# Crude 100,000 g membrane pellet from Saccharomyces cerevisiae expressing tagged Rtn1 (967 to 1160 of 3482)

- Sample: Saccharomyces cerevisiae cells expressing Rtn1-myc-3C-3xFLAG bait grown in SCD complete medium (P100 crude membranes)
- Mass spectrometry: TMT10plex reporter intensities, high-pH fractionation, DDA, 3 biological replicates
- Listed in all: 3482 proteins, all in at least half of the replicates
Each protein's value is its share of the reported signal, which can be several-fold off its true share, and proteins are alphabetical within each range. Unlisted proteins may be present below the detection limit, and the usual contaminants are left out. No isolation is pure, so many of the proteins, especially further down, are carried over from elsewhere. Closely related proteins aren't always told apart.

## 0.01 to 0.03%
gene	accession	name
ACL4	Q03771	Assembly chaperone of RPL4
ADR1	P07248	Regulatory protein ADR1
AGE2	P40529	ADP-ribosylation factor GTPase-activating protein effector protein 2
AIM45	Q12480	Probable electron transfer flavoprotein subunit alpha, mitochondrial
ALG5	P40350	Dolichyl-phosphate beta-glucosyltransferase
ALG9	P53868	Alpha-1,2-mannosyltransferase ALG9
APL4	Q12028	AP-1 complex subunit gamma-1
ARC40	P38328	Actin-related protein 2/3 complex subunit 1
ARE2	P53629	Sterol O-acyltransferase 2
ARP2	P32381	Actin-related protein 2
ARP5	P53946	Actin-related protein 5
ASI1	P54074	ERAD-associated E3 ubiquitin-protein ligase ASI1
ATO3	Q12359	Ammonia transport outward protein 3
BIG1	P38813	Protein BIG1
BIK1	P11709	Nuclear fusion protein BIK1
BOS1	P25385	Protein transport protein BOS1
BSP1	Q06604	F-actin capping regulator BSP1
BUD21	Q08492	U3 small nucleolar RNA-associated protein 16
BUD22	Q04347	Bud site selection protein 22
BUD4	P47136	Bud site selection protein 4
CDC1	P40986	Cell division control protein 1
CDC24	P11433	Cell division control protein 24
CDC25	P04821	Cell division control protein 25
CDC37	P06101	Hsp90 co-chaperone Cdc37
CDC55	Q00362	Protein phosphatase PP2A regulatory subunit B
CMS1	Q07897	Protein CMS1
COQ1	P18900	Hexaprenyl pyrophosphate synthase, mitochondrial
COQ4	O13525	Ubiquinone biosynthesis protein COQ4, mitochondrial
COQ6	P53318	Ubiquinone biosynthesis monooxygenase COQ6, mitochondrial
COR1	P07256	Cytochrome b-c1 complex subunit 1, mitochondrial
CPR1	P14832	Peptidyl-prolyl cis-trans isomerase
CPR5	P35176	Peptidyl-prolyl cis-trans isomerase D
CTK1	Q03957	CTD kinase subunit alpha
CWH41	P53008	Mannosyl-oligosaccharide glucosidase
DID2	P69771	Vacuolar protein-sorting-associated protein 46
DJP1	P40564	DnaJ-like protein 1
DOM34	P33309	Protein DOM34
DOT5	P40553	Peroxiredoxin DOT5
DPP1	Q05521	Diacylglycerol pyrophosphate phosphatase 1
EFB1	P32471	Elongation factor 1-beta
EHD3	P28817	Small ribosomal subunit protein mS47
EMP24	P32803	Endosomal protein P24B
ERG29	P40207	Ergosterol biosynthesis protein 29
ERG4	P25340	Delta(24(24(1)))-sterol reductase ERG4
FAR8	Q05040	Factor arrest protein 8
FCF2	Q12035	rRNA-processing protein FCF2
FET3	P38993	Iron transport multicopper oxidase FET3
FMP42	Q04991	Protein FMP42
FPK1	P53739	Flippase kinase 1
FUI1	P38196	Uridine permease
GCD10	P41814	tRNA (adenine(58)-N(1))-methyltransferase non-catalytic subunit TRM6
GCD2	P12754	Translation initiation factor eIF2B subunit delta
GCD6	P32501	Translation initiation factor eIF2B subunit epsilon
GDI1	P39958	Rab GDP-dissociation inhibitor
GDT1	P38301	Divalent cation/proton antiporter GDT1
GIS2	P53849	Zinc finger protein GIS2
GRX2	P17695	Glutaredoxin-2
HAL5	P38970	Serine/threonine-protein kinase HAL5
HBT1	Q07653	Protein HBT1
HEM14	P40012	Protoporphyrinogen oxidase
HFD1	Q04458	Fatty aldehyde dehydrogenase HFD1
HMG2	P12684	3-hydroxy-3-methylglutaryl-coenzyme A reductase 2
HSP42	Q12329	Heat shock protein 42
ILV5	P06168	Ketol-acid reductoisomerase, mitochondrial
INP52	P50942	Polyphosphatidylinositol phosphatase INP52
INP54	Q08227	Phosphatidylinositol 4,5-bisphosphate 5-phosphatase INP54
IRA2	P19158	Inhibitory regulator protein IRA2
KIC1	P38692	Serine/threonine-protein kinase KIC1
KIN2	P13186	Serine/threonine-protein kinase KIN2
KIN4	Q01919	Serine/threonine-protein kinase KIN4
LAM1	P38851	Membrane-anchored lipid-binding protein LAM1
LAM5	P43560	Membrane-anchored lipid-binding protein LAM5
LEC1	Q06839	PX domain-containing protein LEC1
LHP1	P33399	La protein homolog
MCD4	P36051	GPI ethanolamine phosphate transferase 1
MDG1	P53885	Signal transduction protein MDG1
MDH2	P22133	Malate dehydrogenase, cytoplasmic
MEF1	P25039	Elongation factor G, mitochondrial
MGM1	P32266	Dynamin-like GTPase MGM1, mitochondrial
MNP1	P53163	Large ribosomal subunit protein bL12m
MRP49	P32388	Large ribosomal subunit protein mL61
MRP7	P12687	Large ribosomal subunit protein bL27m
MRPL20	P22354	Large ribosomal subunit protein mL58
MRPL22	P53881	Large ribosomal subunit protein uL22m
MRPL3	P36516	Large ribosomal subunit protein mL44
MRPL8	P22353	Large ribosomal subunit protein bL17m
MSB1	P21339	Morphogenesis-related protein MSB1
NGG1	P32494	SAGA complex subunit NGG1
NMA111	P53920	Pro-apoptotic serine protease NMA111
NMD2	P38798	Nonsense-mediated mRNA decay protein 2
NNF2	P53253	Protein NNF2
NOB1	Q08444	20S-pre-rRNA D-site endonuclease NOB1
NOP8	Q08287	60S ribosome subunit biogenesis protein NOP8
NPA3	P47122	GPN-loop GTPase 1
NUP133	P36161	Nucleoporin NUP133
NUP188	P52593	Nucleoporin NUP188
NUT1	P53114	Mediator of RNA polymerase II transcription subunit 5
ODC2	Q99297	Mitochondrial 2-oxodicarboxylate carrier 2
OPI1	P21957	Transcriptional repressor OPI1
OSH7	P38755	Oxysterol-binding protein homolog 7
OST1	P41543	Dolichyl-diphosphooligosaccharide--protein glycosyltransferase subunit 1
OXP1	P28273	5-oxoprolinase
PBR1	P53878	Uncharacterized oxidoreductase YNL181W
PDS5	Q04264	Sister chromatid cohesion protein PDS5
PHO90	P39535	Low-affinity phosphate transporter PHO90
PHO91	P27514	Low-affinity phosphate transporter PHO91
PIP2	P52960	Peroxisome proliferation transcriptional regulator
PKR1	Q03880	V-type ATPase assembly factor PKR1
PLB1	P39105	Lysophospholipase 1
POM33	Q12164	Pore membrane protein of 33 kDa
PRE6	P40303	Proteasome subunit alpha type-4
PRE9	P23638	Proteasome subunit alpha type-3
PRO3	P32263	Pyrroline-5-carboxylate reductase
PRP42	Q03776	U1 small nuclear ribonucleoprotein component PRP42
PSE1	P32337	Importin subunit beta-3
PUF4	P25339	Pumilio homology domain family member 4
RCY1	P39531	Recyclin-1
RDI1	Q12434	Rho GDP-dissociation inhibitor
RER1	P25560	Protein RER1
RGC1	Q06108	Regulator of the glycerol channel 1
RGR1	P19263	Mediator of RNA polymerase II transcription subunit 14
RHO5	P53879	GTP-binding protein RHO5
RNQ1	P25367	[PIN+] prion protein RNQ1
RPB8	P20436	DNA-directed RNA polymerases I, II, and III subunit RPABC3
RPC19	P28000	DNA-directed RNA polymerases I and III subunit RPAC2
RPC53	P25441	DNA-directed RNA polymerase III subunit RPC4
RPL4B	P49626	Large ribosomal subunit protein uL4B
RPL8B	P29453	Large ribosomal subunit protein eL8B
RPN7	Q06103	26S proteasome regulatory subunit RPN7
RPS30A	P0CX33	Small ribosomal subunit protein eS30A
RRP17	Q04031	Ribosomal RNA-processing protein 17
RSA3	Q05942	Ribosome assembly protein 3
RTC5	Q12108	Restriction of telomere capping protein 5
SAC7	P17121	GTPase-activating protein SAC7
SCM4	P32564	Protein SCM4
SCY1	P53009	Protein kinase-like protein SCY1
SDA1	P53313	Protein SDA1
SDO1	Q07953	Ribosome maturation protein SDO1
SEC10	Q06245	Exocyst complex component SEC10
SEC22	P22214	Protein transport protein SEC22
SEC72	P39742	Translocation protein SEC72
SED4	P25365	Putative guanine nucleotide-exchange factor SED4
SED5	Q01590	Integral membrane protein SED5
SGF73	P53165	SAGA complex subunit SGF73
SHR3	Q02774	Secretory component protein SHR3
SIP3	P38717	Membrane-anchored lipid-binding protein SIP3
SLH1	P53327	RQC trigger complex helicase SLH1
SNC2	P33328	Synaptobrevin homolog 2
SNF2	P22082	Transcription regulatory protein SNF2
SPC2	Q04969	Signal peptidase complex subunit 2
SPO14	P36126	Phospholipase D1
SSA4	P22202	Heat shock protein SSA4
SSM4	P40318	ERAD-associated E3 ubiquitin-protein ligase DOA10
SSO1	P32867	Protein SSO1
SSO2	P39926	Protein SSO2
SST2	P11972	Protein SST2
STE13	P33894	Dipeptidyl aminopeptidase A
STE6	P12866	Alpha-factor-transporting ATPase
TAF1	P46677	Transcription initiation factor TFIID subunit 1
TAF12	Q03761	SAGA complex/transcription factor TFIID complex subunit TAF12
TCD2	P36101	tRNA threonylcarbamoyladenosine dehydratase 2
TFA2	P36145	Transcription initiation factor IIE subunit beta
TLG2	Q08144	t-SNARE affecting a late Golgi compartment protein 2
TOM1	Q03280	E3 ubiquitin-protein ligase TOM1
TOR1	P35169	Serine/threonine-protein kinase TOR1
TOS7	Q08157	Uncharacterized membrane protein TOS7
TPO3	Q06451	Polyamine transporter 3
TRS120	Q04183	Trafficking protein particle complex II-specific subunit 120
TRS31	Q03337	Trafficking protein particle complex subunit 31
TUF1	P02992	Elongation factor Tu, mitochondrial
TUP1	P16649	General transcriptional corepressor TUP1
UBP2	Q01476	Ubiquitin carboxyl-terminal hydrolase 2
UPF3	P48412	Nonsense-mediated mRNA decay protein 3
UTP30	P36144	Ribosome biogenesis protein UTP30
VHS2	P40463	Protein VHS2
VMS1	Q04311	tRNA endonuclease VMS1
VPS16	Q03308	Vacuolar protein sorting-associated protein 16
VPS54	Q12071	Vacuolar protein sorting-associated protein 54
WHI2	P12611	Growth regulation protein
YCR016W	P25617	Uncharacterized protein YCR016W
YEH2	Q07950	Sterol esterase 2
YFR016C	P43597	Uncharacterized protein YFR016C
YGL140C	P53120	Uncharacterized membrane protein YGL140C
YHR045W	P38775	Putative uncharacterized protein YHR045W
YLR413W	Q06689	Cell membrane protein YLR413W
YMC2	P38087	Carrier protein YMC2, mitochondrial
YMR102C	Q03177	WD repeat-containing protein YMR102C
YMR124W	P39523	Uncharacterized protein YMR124W
YND1	P40009	Golgi apyrase
YOP1	Q12402	Protein YOP1
YOR283W	Q12040	Broad-specificity phosphatase YOR283W
YPK1	P12688	Serine/threonine-protein kinase YPK1
YRO2	P38079	Protein YRO2
ZPR1	P53303	Zinc finger chaperone ZPR1